== SET (Trithorax/polycomb) domain containing (set-29) in Caenorhabditis elegans ==

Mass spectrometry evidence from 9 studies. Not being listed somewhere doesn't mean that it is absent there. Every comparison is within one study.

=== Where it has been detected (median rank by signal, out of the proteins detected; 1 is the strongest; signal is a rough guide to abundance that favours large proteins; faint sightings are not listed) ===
whole body  #2900 of 5100 (4 studies, 2800 to 3300)
young adult  #3100 of 5200 (2 studies, 2900 to 3400)
whole organism  #3400 of 5300 (1 study)
whole animal  #3600 of 6000 (1 study)

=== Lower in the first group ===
UV-B (60 mJ/cm2, 6 h) vs mock treatment [whole L1 larvae of Caenorhabditis elegans (wild type N2)]: 2x (n=5)
UV-B (60 mJ/cm2, 6 h) vs mock treatment [whole L1 larvae of Caenorhabditis elegans lin-52(n771) mutants]: 1.9x (n=5)
day 5 vs day 1 of adulthood, wild type [whole adult C. elegans worms]: 2.6x (n=4)
day 15 vs day 1 of adulthood, wild type [whole adult C. elegans worms]: 4.9x (n=4)